LOC_Os03g17010, RNA and export factor-binding protein, putative, expressed in Oryza sativa

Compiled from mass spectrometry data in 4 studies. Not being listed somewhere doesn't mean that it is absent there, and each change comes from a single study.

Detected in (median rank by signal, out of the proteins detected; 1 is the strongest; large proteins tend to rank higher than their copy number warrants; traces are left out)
- shoot (Oryza sativa with Rhizoctonia solani): rank 1200 of 4300 (1 study)
- shoot: rank 1200 of 4300 (1 study)
- leaf: rank 1100 of 2900 (3 studies, 680 to 2000)
- leaf (Oryza sativa with Magnaporthe oryzae): rank 1200 of 2300 (1 study)